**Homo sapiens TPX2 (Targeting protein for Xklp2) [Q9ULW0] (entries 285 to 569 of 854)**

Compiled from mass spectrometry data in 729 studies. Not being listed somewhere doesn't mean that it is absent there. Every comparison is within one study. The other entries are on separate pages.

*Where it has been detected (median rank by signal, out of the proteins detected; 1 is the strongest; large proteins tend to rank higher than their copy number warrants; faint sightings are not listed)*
• iPSC-derived myoblasts: no. 2300 of 5700 (1 study)
• A549 cells (Homo sapiens with Human adenovirus C serotype 5): no. 2300 of 5600 (1 study)
• ABC-1 cells: no. 1800 of 3300 (1 study)
• HPAF-II cells: no. 1600 of 2700 (3 studies, 1100 to 2200)
• Calu-3 cells: no. 2700 of 7400 (2 studies, 720 to 4700)
• ACHN cells: no. 1800 of 3400 (1 study)
• low-grade serous ovarian carcinoma cell lines: no. 2300 of 5500 (1 study)
• hematopoietic stem cells: no. 1900 of 3500 (1 study)
• A549-hACE2 cells (Homo sapiens with Severe acute respiratory syndrome coronavirus 2): no. 2600 of 6700 (1 study)
• podocytes: no. 1700 of 2900 (1 study)
• AC16 cells: no. 2600 of 6500 (2 studies, 1800 to 3400)
• N/TERT keratinocytes: no. 2200 of 4700 (1 study)
• VL-17A cells: no. 2500 of 6100 (1 study)
• A549-ACE2 cells (Homo sapiens with Severe acute respiratory syndrome-related coronavirus): no. 2500 of 5700 (1 study)
• SUIT-2 cells: no. 1600 of 2500 (1 study)
• H1792 cells: no. 1800 of 2900 (1 study)
• LN-18 cells: no. 1600 of 2300 (1 study)
• A673 cells: no. 2500 of 5900 (2 studies, 2200 to 2800)
• PC-3 and PC-3M cells: no. 1700 of 2600 (1 study)
• iPSC-derived cardiomyocyte differentiation culture: no. 2200 of 4400 (1 study)
• A549-hACE2 cells: no. 2700 of 6700 (1 study)
• breast cell lines: no. 1600 of 2300 (1 study)
• MOLM-13 cells: no. 2600 of 5800 (3 studies, 2200 to 3000)
• A549 cells (Homo sapiens with Influenza B virus): no. 2400 of 5300 (1 study)
• hTERT RPE-1 cells: no. 2800 of 7100 (3 studies, 2300 to 3200)
• SCC13 cells: no. 2200 of 4400 (1 study)
• prostate tumor orthograft (Homo sapiens with Mus musculus): no. 1900 of 3100 (1 study)
• metastatic pancreatic ductal adenocarcinoma tumor: no. 2800 of 7000 (1 study)
• WM239A cells: no. 2900 of 7200 (1 study)
• hESC-derived organoids: no. 2900 of 7200 (1 study)
• pericytes: no. 2700 of 6500 (1 study)
• SK-MEL-239 cells: no. 2300 of 4700 (1 study)
• trophectoderm stem cells: no. 1900 of 3000 (1 study)
• DKFZ-BT40 cells: no. 2600 of 5600 (1 study)
• iPSC-derived cardiomyocytes: no. 3600 of 11000 (1 study)
• HEK293 Flp-In cells: no. 3200 of 8400 (1 study)
• soleus muscle: no. 2600 of 5800 (1 study)
• iPSC-derived microglia: no. 2800 of 6500 (1 study)
• ECRF24 cells: no. 2000 of 3300 (1 study)
• urothelial tumoroids: no. 2100 of 3800 (1 study)
• brain microvascular endothelial cells: no. 2400 of 4900 (3 studies, 1900 to 2800)
• A375R cells: no. 2600 of 5600 (1 study)
• C-28/I2 cells: no. 2200 of 3800 (1 study)
• HepG2 cells: no. 3000 of 7200 (15 studies, middle half 2200 to 3700)
• SK-N-BE(2)-C cells: no. 2400 of 4700 (1 study)
• breast: no. 2700 of 5900 (1 study)
• OVSAHO cells: no. 2500 of 5000 (1 study)
• BxPC-3 cells: no. 2100 of 3300 (3 studies, 1500 to 2100)
• NBL-S cells: no. 2200 of 3900 (1 study)
• BE(2)-C cells: no. 3100 of 7400 (1 study)
• colorectal tumor: no. 3600 of 10000 (1 study)
• Ewing sarcoma xenograft tumors (Homo sapiens with Mus musculus): no. 2700 of 5600 (1 study)
• A549 cells (Homo sapiens with Severe acute respiratory syndrome coronavirus 2): no. 2800 of 6000 (2 studies, 1400 to 4200)
• SK-N-SH cells (Homo sapiens with Severe acute respiratory syndrome coronavirus 2): no. 2500 of 4600 (1 study)
• Expi293F cells: no. 2100 of 3400 (1 study)
• activated CD4+ T cells: no. 2100 of 3400 (1 study)
• osteoblasts: no. 3100 of 7100 (1 study)
• bone marrow mesenchymal stem cells: no. 3100 of 7100 (1 study)
• SCC-25 cells: no. 2100 of 3300 (1 study)
• cerebral organoids: no. 2700 of 5400 (3 studies, 2000 to 3300)
• Huh7 xenograft tumor (Homo sapiens with Mus musculus): no. 2500 of 4400 (1 study)
• HCT-15 cells: no. 2900 of 5900 (2 studies, 2200 to 3500)
• colon cancer cells: no. 2900 of 6100 (1 study)
• SiHa cells (Homo sapiens with Human papillomavirus type 16): no. 2400 of 3900 (1 study)
• urothelial tumor cells: no. 2300 of 3700 (1 study)
• MV4-11 cells: no. 3100 of 6700 (5 studies, 1700 to 4500)
• WaGa cells (Homo sapiens with Merkel cell polyomavirus): no. 2500 of 4200 (1 study)
• iPSC-derived podocytes: no. 2200 of 3400 (1 study)
• induced neurons: no. 3400 of 7800 (2 studies, 2800 to 4000)
• LPS141 cells: no. 3100 of 6600 (1 study)
• DKFZ-BT66 cells: no. 2900 of 5700 (1 study)
• BJ-5ta cells: no. 3100 of 6400 (1 study)
• RPE-1 cells: no. 2600 of 4600 (1 study)
• lymphoma cell lines: no. 3700 of 9100 (1 study)
• double-positive cells: no. 3000 of 5800 (1 study)
• iPSC-derived neuronal cells: no. 3400 of 7600 (1 study)
• imBMEP-A cells: no. 2300 of 3500 (1 study)
• pancreatic cancer cells: no. 3100 of 6300 (3 studies, 1600 to 3300)
• HPNE cells: no. 2800 of 4900 (1 study)
• PNT1A cells: no. 2900 of 5300 (1 study)
• SW1463 cells: no. 3800 of 8600 (1 study)
• iPSC-derived midbrain progenitor cells: no. 3400 of 6700 (1 study)
• DLD-1 cells: no. 2600 of 3800 (7 studies, 1100 to 3900)
• AGS cells: no. 3000 of 5300 (3 studies, 2800 to 3000)
• MCF7 and T47D cells: no. 3600 of 7400 (1 study)
• NT2-D1 cells: no. 2900 of 4800 (1 study)
• MEG-01 cells: no. 3600 of 7300 (2 studies, 2800 to 4400)
• acute myeloid leukemia cells: no. 2700 of 4300 (1 study)
• mammary xenograft tumor (Homo sapiens with Mus musculus): no. 3800 of 8100 (1 study)
• LNCaP cells: no. 3500 of 6700 (3 studies, 3100 to 4200)
• CD4+ CAR-T cells: no. 3100 of 5100 (1 study)
• MCF10A cells: no. 3700 of 7300 (4 studies, 640 to 4400)
• telencephalic organoids: no. 3300 of 5900 (1 study)
• skin-derived mast cells: no. 2800 of 4100 (1 study)
• lung: no. 3000 of 4700 (1 study)
• trophoblast stem cells: no. 2900 of 4400 (1 study)
• EBC-1 cells: no. 3700 of 7100 (1 study)
• ES-2 cells: no. 3100 of 4800 (1 study)
• N/TERT-1 keratinocytes: no. 3700 of 6900 (1 study)
• ARPE-19 cells: no. 4100 of 8300 (1 study)
• LX-2 cells: no. 3900 of 7300 (2 studies, 3000 to 4700)
• A2780 cells: no. 4000 of 7600 (2 studies, 3300 to 4600)
• HFF-1 cells: no. 3400 of 5400 (1 study)
• NIH:OVCAR-3 cells: no. 3300 of 4900 (1 study)
• NCI-H292 cells: no. 3600 of 6000 (1 study)
• neurons: no. 3600 of 5800 (1 study)
• bone marrow plasma cells: no. 3700 of 5900 (1 study)
• VCaP cells: no. 3800 of 6300 (2 studies, 3400 to 4200)
• tumor: no. 3800 of 6200 (1 study)
• HFFF2 cells: no. 4000 of 6700 (1 study)
• aortic smooth muscle cells: no. 3600 of 5300 (1 study)
• IGROV1 cells: no. 3600 of 5200 (1 study)
• ovarian tumor: no. 4500 of 8100 (2 studies, 2900 to 6100)
• AML cells: no. 4100 of 6600 (1 study)
• blastocyst: no. 4000 of 5800 (1 study)
• colon organoids: no. 4600 of 7500 (1 study)
• liver sinusoidal endothelial cells: no. 4500 of 6800 (1 study)
• mesangial cells: no. 4500 of 6800 (1 study)
• iPSC-derived neural cells: no. 5000 of 8300 (1 study)
• PSN1 cells: no. 5200 of 8900 (1 study)
• HMy2.C1R cells: no. 4900 of 7700 (1 study)
• brain endothelial cells: no. 5100 of 8500 (1 study)
• Merkel cell carcinoma xenograft tumor (Homo sapiens with Mus musculus): no. 5800 of 11000 (1 study)
• lentoid bodies: no. 5300 of 8700 (1 study)
• kidney tubular epithelial cells: no. 5800 of 9200 (1 study)
• head and neck squamous cell carcinoma tumor: no. 5900 of 9200 (1 study)
• aortic endothelial cells: no. 5800 of 8600 (1 study)
• kidney endothelial cells: no. 5800 of 8500 (1 study)
• iPSC-derived macrophages: no. 6200 of 9100 (1 study)

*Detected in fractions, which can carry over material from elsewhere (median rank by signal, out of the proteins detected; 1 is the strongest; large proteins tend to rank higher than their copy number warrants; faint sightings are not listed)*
• fibroblasts, nucleus (Homo sapiens with Murine respirovirus): no. 130 of 6600 (1 study)
• fibroblasts, nucleus: no. 150 of 6600 (1 study)
• HAP1 cells, nucleus: no. 190 of 2400 (1 study)
• REH cells, nucleus: no. 180 of 1400 (1 study)
• HEK293 cells, chromatin: no. 340 of 4500 (1 study)
• Huh7 cells, nucleus: no. 340 of 4200 (1 study)
• HEK293 cells, nucleoplasm: no. 320 of 3700 (2 studies, 210 to 440)
• KBM-7 cells, chromatin: no. 320 of 3200 (1 study)
• Jurkat cells, nucleus: no. 330 of 1900 (1 study)
• U2OS cells, chromatin: no. 470 of 3600 (2 studies, 420 to 510)
• RPE1 cells, chromatin: no. 570 of 4600 (1 study)
• HEK293 cells, nucleus: no. 310 of 1200 (1 study)
• HEK293 cells, Sarkosyl-soluble fraction: no. 560 of 3300 (1 study)
• K562 cells, NP-40-soluble fraction: no. 760 of 5400 (1 study)
• pancreatic cancer cell lines, culture medium: no. 710 of 4100 (1 study)
• lung cancer cell lines, culture medium: no. 730 of 4100 (1 study)
• MDA-MB-231 cells, nucleus: no. 780 of 4600 (1 study)
• colorectal cancer cell lines, culture medium: no. 740 of 4100 (1 study)
• BEAS-2B cells, nucleus: no. 860 of 3600 (1 study)
• cancer-associated fibroblasts, culture medium: no. 960 of 4100 (1 study)
• fibroblasts, organelles: no. 1300 of 6700 (1 study)
• naive pluripotent stem cells, chromatin: no. 1600 of 5600 (1 study)
• fibroblasts, organelles (Homo sapiens with Murine respirovirus): no. 1900 of 6700 (1 study)

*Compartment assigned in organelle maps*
• nucleus: U2OS cells, NCI-H1568 cells, NCI-H1975 cells, NCI-H2009 cells, HEK293 cells, CFBE41o- cells
• chromatin: U2OS cells, THP-1 cells

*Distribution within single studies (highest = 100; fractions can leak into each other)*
• bone cancer cell lines 100, haematopoietic and lymphoid cancer cell lines 85, esophagus cancer cell lines 76, urinary tract cancer cells 65, down to pleura cancer cell lines 18
• HCC1143 cells 100, SUM149PT cells 90, HCC38 cells 88, BT-20 cells 72, down to HCC1419 cells 46
• HCC1937 cells 100, HCC1599 cells 79, BT-549 cells 73, MDA-MB-231 cells 64, down to SUM185PE cells 34
• embryoid bodies 100, induced pluripotent stem cells 96, foreskin fibroblasts 45
• U-937 cells 100, HEL92.1.7 cells 55, UT-7 cells 32, PL-21 cells 31, down to MV4-11 cells 10
• RPMI-7951 cells 100, SK-MEL-3 cells 90, SK-MEL-1 cells 80, SH-4 cells 71, down to A375 cells 17
• SU.86.86 cells 100, KYSE-270 cells 76, COR-L24 cells 63, TT cells 14
• induced pluripotent stem cells 100, iPSC-derived endothelial cells 12, HUVEC 9
• Jurkat cells 100, CAL-33 cells 69, HEK293T cells 63, SK-N-AS cells 46
• HuH-6 cells 100, HLF cells 97, Hep3B cells 92, HLE cells 90, down to SNU-182 cells 18
• BLM cells 100, K562 cells 81, NCI-H2030 cells 66, SK-MEL-2 cells 59, down to MCF7 cells 23
• SW1990 cells 100, PANC-1 cells 81, HPAC cells 64, MIA PaCa-2 cells 56, down to AsPC-1 cells 47
• K562 cells 100, U2OS cells 75, MCF7 cells 66, A549 cells 59, down to LNCaP cells 1
• PH5CM-LTb1 cells 100, Huh-6 cells 97, HLF cells 93, Hep3B cells 90, down to SNU-182 cells 17
• GIN8 cells 100, GIN31 cells 79, astrocytes 21, GIN28 cells 17
• fractions of neural stem cells: nucleus 100, whole 13, cytosol 4
• K562 cells 100, MOLM-16 cells 48, NOMO-1 cells 20

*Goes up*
• dBET6-resistant vs parental [human A1847 ovarian cancer cells]: 1.5x (n=4)
• thalidomide-degrader-resistant vs parental [human A1847 ovarian cancer cells]: 1.6x (n=4)
• gemcitabine (20 nM, 24 h) vs untreated [human A375 melanoma cells]: 1.9x (n=3)
• NS1 G184R vs NS1 G184 virus (F103/M106 background) [human A549 cells]: 1.6x (n=6)
• NS1 G184R vs NS1 G184 virus (dsRNA-binding mutant, F103/M106 background) [human A549 cells]: 2.1x (n=6)
• EBV infection (2 days) vs uninfected [primary B cells isolated from human peripheral blood and cultured]: 1.3x (n=3)
• EBV infection (4 days) vs uninfected [primary B cells isolated from human peripheral blood and cultured]: 11x (n=3)
• EBV infection (7 days) vs uninfected [primary B cells isolated from human peripheral blood and cultured]: 9.4x (n=3)
• EBV infection (14 days) vs uninfected [primary B cells isolated from human peripheral blood and cultured]: 7.8x (n=3)
• EBV infection (28 days) vs uninfected [primary B cells isolated from human peripheral blood and cultured]: 5.1x (n=3)
• colorectal cancer vs adenoma [colorectal carcinoma tissue vs colorectal adenoma tissue]: 2.1x (n=30)
• cysteine vs untreated [human cultured cells]: 2.1x (n=3)
• polychromatophilic stage vs late basophilic stage [FACS-sorted erythroid cells from in vitro differentiation of human CD34+ hematopoietic stem and progenitor cells]: 1.7x (n=4)
• invasive carcinoma vs FOXJ1-negative epithelium [laser-microdissected epithelial cells from human fallopian tube lesions and high-grade serous carcinoma]: 2.4x (n=6)
• Sendai virus (6 h) vs uninfected [human fibroblast cells]: 1.4x (n=2)
• Sendai virus (8 h) vs uninfected [human fibroblast cells]: 1.5x (n=2)
• TGFB1 (10 ng/mL, 48 h) vs untreated [human HCCLM3 hepatocellular carcinoma cells]: 2x (n=3)
• CB039 (24 h) vs DMSO [human HCT-116 colon cancer cells]: 1.6x (n=4)
• MRPS31 knockout vs wild type [human HEK293 cells]: 2x (n=4)
• MG132 vs untreated, in wild type [human HEK293 cells]: 1.8x (n=3)
• MG132 vs untreated, in Tim8b knockout [human HEK293 cells]: 1.7x (n=3)
• doxycycline induction of GFP-TDP-43 wild type vs uninduced [human HEK-293 cells with a doxycycline-inducible GFP-TDP-43 wild type transgene]: 1.6x (n=4)
• dTAG13 vs DMSO [human HEK293 cells with dTAG knock-in of PPP2CA]: 1.6x (n=3)
• hypoxia (1% O2, 1 week) vs normoxia (21% O2) [human HEK293 wild-type cells]: 1.8x (n=3)
• chronic heat stress 39 °C for 1 day vs 37 °C, wild type [human HEK293T cells]: 3.4x (n=3)
• chronic heat stress 39 °C for 1 day vs 37 °C, Hsp90α knockout [human HEK293T cells]: 2.4x (n=3)
• chronic heat stress 39 °C for 1 day vs 37 °C, Hsp90β knockout [human HEK293T cells]: 1.7x (n=3)
• MG132 vs DMSO in complete medium [human HEK293T cells]: 2.1x (n=4)
• MLN4924 vs DMSO in complete medium [human HEK293T cells]: 2.6x (n=4)
• MG132 vs DMSO in cysteine-free medium [human HEK293T cells]: 1.8x (n=4)
• MLN4924 vs DMSO in cysteine-free medium [human HEK293T cells]: 2.4x (n=4)
• PNPLA3-I148M vs wild-type PNPLA3 [human Hep3B hepatoma cells with endogenous PNPLA3 (HiBiT-tagged)]: 1.6x (n=8)
• PNPLA3-I148M vs wild-type PNPLA3, both treated with oleic acid for 16 h [human Hep3B hepatoma cells with endogenous PNPLA3 (HiBiT-tagged)]: 1.5x (n=8)
• HCMV infection (48 h) vs mock, in wild-type cells [human HFF-1 foreskin fibroblasts]: 6.8x (n=4)
• HCMV infection (72 h) vs mock, in wild-type cells [human HFF-1 foreskin fibroblasts]: 19x (n=4)
• HCMV infection (48 h) vs mock, in ZAP knockout cells [human HFF-1 foreskin fibroblasts]: 6.8x (n=4)
• HCMV infection (72 h) vs mock, in ZAP knockout cells [human HFF-1 foreskin fibroblasts]: 5.2x (n=4)
• MG132 (from 2 h after infection) vs no MG132, in vaccinia virus infection at 12 h [human HFFF-TERT fibroblasts]: 1.4x (n=3)
• narciclasine (24 h) vs DMSO [human HMC3 microglial cells]: 1.5x (n=3)
• Torin2 (24 h) vs DMSO [human HMC3 microglial cells]: 1.7x (n=3)
• NCGC-6782 (1 µM, 24 h) vs DMSO [human HT-1080 cells]: 2.7x (n=4)
• 6 h (S phase) vs 0 h after release from palbociclib arrest [human hTERT-RPE-1 cells synchronised with palbociclib]: 2.3x (n=2)
• 10 h (G2) vs 0 h after release from palbociclib arrest [human hTERT-RPE-1 cells synchronised with palbociclib]: 4.2x (n=2)
• 15 h (M/early G1) vs 0 h after release from palbociclib arrest [human hTERT-RPE-1 cells synchronised with palbociclib]: 5x (n=2)
• 8 uM Bortezomib (4 h) vs untreated, proliferative cells [human IMR90 lung fibroblasts]: 1.8x (n=4)
• 8 uM Bortezomib (4 h) vs untreated, senescent cells [human IMR90 lung fibroblasts]: 1.9x (n=4)
• ATG12 knockout vs wild type [day-12 induced neurons derived from human H9 embryonic stem cells]: 1.5x (n=3)
• iPSC 201B7 vs parental dermal fibroblasts [human induced pluripotent stem cells 201B7 vs human dermal fibroblasts HDF1388 in culture]: 4.3x (n=3)
• passage 0 vs day 17 of differentiation [human induced pluripotent stem cells differentiated into keratinocytes in culture]: 2.5x (n=5)
• activation for 6 h vs unstimulated [human Jurkat T cells]: 1.5x (n=3)
• pitavastatin plus GGPP vs pitavastatin alone, in BRAF-inhibitor resistant cells [human K029A melanoma cells]: 1.8x (n=3)
• G2 phase vs G1 phase [human K562 cells separated by centrifugal elutriation]: 1.9x (n=3)
• PUM2 siRNA vs non-targeting siRNA [human KGN granulosa tumor cells]: 2x (n=3)
• squamous cell carcinoma vs adenocarcinoma [early-stage non-small cell lung cancer tumours]: 1.6x (n=32)
• large cell carcinoma vs adenocarcinoma [early-stage non-small cell lung cancer tumours]: 1.8x (n=22)
• large cell neuroendocrine carcinoma vs adenocarcinoma [early-stage non-small cell lung cancer tumours]: 2.8x (n=10)
• Melbourne Medium vs conventional DMEM, both in 2D culture [human MCF-7 breast cancer cells]: 3x (n=4)
• long-term estrogen-deprived (LTED) vs parental, both serum-starved and unstimulated [human MCF7 breast cancer cells]: 1.7x (n=3)
• cisplatin-resistant vs cisplatin-sensitive [human MDA-MB-231 triple-negative breast cancer cells]: 1.8x (n=3)
• Melbourne Medium vs conventional DMEM, both in 2D culture [human MDA-MB-231 breast cancer cells]: 2.1x (n=4)
• CX-5461 (18 h) vs untreated [human MDA-MB-231 breast cancer cells]: 1.7x (n=5)
• TR-57 (150 nM, 48 h) vs DMSO vehicle [human MDA-MB-231 triple-negative breast cancer cells]: 2.8x (n=11)
• CPYPP (10 µM, 24 h) vs untreated [human MDA-MB-435 cells]: 1.6x (n=2)
• talazoparib (50 nM, 48 h) vs DMSO [human MEL202 uveal melanoma cells with SF3B1 R625G mutation]: 2.2x (n=3)
• talazoparib (50 nM, 48 h) vs DMSO [human MEL202 R625G-DEG (SF3B1 revertant, degron knock-in) uveal melanoma cells]: 1.3x (n=2)
• ALKAL2 (24 h) vs untreated [human NB1 neuroblastoma cells]: 1.6x (n=2)
• wheldone (1 µM, 24 h) vs DMSO [human OV231 ovarian cancer cells]: 1.9x (n=3)
• wheldone (1 µM, 24 h) vs DMSO [human OV81.2 ovarian cancer cells]: 2.1x (n=3)
• wheldone (1 µM, 24 h) vs DMSO [human OVCAR3 ovarian cancer cells]: 1.9x (n=3)
• 5 uM brequinar (24 h) vs DMSO [human PaTu-8902 pancreatic cancer cells]: 1.4x (n=3)
• 500 nM brequinar (7 days) vs DMSO [human PaTu-8902 pancreatic cancer cells]: 1.3x (n=3)
• signet ring carcinoma cells vs non-cancerous epithelial cells [laser-microdissected cells from formalin-fixed prostate tissue of a patient with signet ring cell carcinoma]: quantified only in signet ring cells (n=3)
• STAU1 knockdown vs control [human RD embryonal rhabdomyosarcoma cells]: 1.9x (n=3)
• KSFM vs MEM culture medium in RWPE-1 cells [human RWPE-1 benign prostate epithelial cells]: 1.8x (n=3)
• VZV infection (30 h) vs uninfected [human SK-N-BE2 neuroblastoma cells]: 1.6x (n=4)
• MZ1-resistant vs parental [human SUM159 breast cancer cells]: 1.8x (n=4)
• oxaliplatin vs untreated, both with scramble siRNA [human SW620 colorectal cancer cells]: 5.4x (n=3)
• oxaliplatin vs untreated, both with OGT knockdown [human SW620 colorectal cancer cells]: 5.2x (n=3)
• DON vs untreated [human U1 promonocytic cells latently infected with HIV-1]: 1.3x (n=3)
• 10 µM ALGERNON (72 h) vs untreated [human U251 glioblastoma cells]: 1.8x (n=3)
• temozolomide for 3 days vs untreated [human U251 glioblastoma cells under continuous temozolomide treatment]: 1.8x (n=5)
• temozolomide for 6 days vs untreated [human U251 glioblastoma cells under continuous temozolomide treatment]: 2x (n=5)
• CPSF6 knockdown vs non-silencing control, both at 32 °C [human U-2 OS osteosarcoma cells]: 3.1x (n=4)
• 32 °C vs 37 °C in CPSF6 knockdown cells [human U-2 OS osteosarcoma cells]: 2.1x (n=4)
• H2O2 (60 min) vs untreated [chromatin fraction of human U2OS cells]: 2.1x (n=4)

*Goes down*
• 6 Gy irradiation (48 h) vs untreated, in PBRM1 knockout cells [human 1BR3-hTERT immortalized fibroblasts]: 4.6x (n=2)
• PeS-9 (4 µM, 48 h) vs DMSO vehicle [human 22Rv1 prostate cancer cells]: 2.1x (n=3)
• 22Rv1 prostate cancer cells vs benign RWPE-1 cells, both in MEM [human 22Rv1 prostate cancer cells vs human RWPE-1 benign prostate epithelial cells]: 2.1x (n=3)
• gemcitabine plus JNK-IN-8 vs gemcitabine alone [human A375 melanoma cells]: 1.8x (n=3)
• vemurafenib (24 h) vs untreated [human A375 melanoma cells]: 4.1x (n=3)
• riboflavin-deficient vs 1 µM riboflavin medium, 144 h [human A375 melanoma cells]: 3.7x (n=5)
• CR-1-31-B (10 nM, 36 h) vs DMSO [human A375 melanoma cells]: 1.6x (n=4)
• CR-1-31-B (10 nM, 36 h) vs DMSO [BRAF-inhibitor-resistant human A375R melanoma cells selected with PLX4032]: 2.7x (n=4)
• gefitinib (24 h) vs untreated, both with control siRNA [human A431 epidermoid carcinoma cells]: 1.3x (n=3)
• gefitinib (48 h) vs untreated, both with control siRNA [human A431 epidermoid carcinoma cells]: 1.7x (n=3)
• PR8 wild-type influenza A virus infection vs mock [human A549 cells]: 1.8x (n=6)
• PR8 virus with NS1 F103/M106 infection vs mock [human A549 cells]: 2.4x (n=6)
• RTCB knockout vs non-targeting control, both pre-treated with interferon alpha [human A549 lung adenocarcinoma cells pre-treated with interferon alpha]: 2.3x (n=4)
• bleomycin (60 ug/mL, 72 h) vs DMSO control [human A549 lung adenocarcinoma cells]: quantified only in DMSO control (n=5)
• dexamethasone (1 µM, 48 h) vs untreated [human A549 lung adenocarcinoma cells]: 2.9x (n=4)
• influenza A virus infection (18 h) vs mock [human A549 cells]: 1.5x (n=3)
• SARS-CoV-2 infection (24 h) vs mock [human A549-ACE2 cells]: 1.6x (n=4)
• tubercidin vs DMSO, SARS-CoV infected [human A549-ACE2 cells]: 1.9x (n=4)
• tubercidin vs DMSO, SARS-CoV-2 infected [human A549-ACE2 cells]: 2x (n=4)
• doxycycline-induced EWSR1-FLI1 knockdown vs untreated [human A673 Ewing sarcoma cells with doxycycline-inducible EWSR1-FLI1 shRNA]: 3x (n=3)
• LPS (24 h) vs untreated [differentiated polarized monolayers of human ARPE-19 cells]: 1.9x (n=3)
• TNFa-mix vs untreated [human Caco-2 cells]: 2.2x (n=6)
• SARS-CoV-2 infection (24 h) vs mock [human Calu-3 cells]: 1.6x (n=3)
• tazemetostat vs DMSO, wild-type HIV-1 infection [human CD4+ T cells infected in vitro with wild-type HIV-1]: 2.6x (n=6)
• day 43 vs day 0 of differentiation [human cerebral organoids derived from stem cells]: 1.5x (n=4)
• day 120 vs day 0 of differentiation [human cerebral organoids derived from stem cells]: 1.9x (n=4)
• doxycycline-induced EWSR1-FLI1 knockdown vs untreated [human CHLA-10 Ewing sarcoma cells with doxycycline-inducible EWSR1-FLI1 shRNA]: 2.5x (n=3)
• doxycycline-induced EWSR1-ERG knockdown vs untreated [human CHLA-25 Ewing sarcoma cells with doxycycline-inducible EWSR1-ERG shRNA]: 2.2x (n=3)
• 1 µM Compound X (18 h) vs DMSO vehicle [primary human intrahepatic cholangiocytes grown in culture]: 1.7x (n=3)